## Arabidopsis thaliana UGT71D1, UDP-glycosyltransferase 71D1

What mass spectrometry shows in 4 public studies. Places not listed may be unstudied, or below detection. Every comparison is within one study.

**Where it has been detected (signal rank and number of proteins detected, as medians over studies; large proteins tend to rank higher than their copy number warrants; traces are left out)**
- seedling: no. 3100 of 6100 (1 study)
- root: no. 3900 of 7800 (2 studies, 3400 to 4400)

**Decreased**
- whole seedlings of Arabidopsis thaliana Col-0 grown 3 days in the dark; 24 h white light vs 0 h (etiolated): 1.8× (n=3)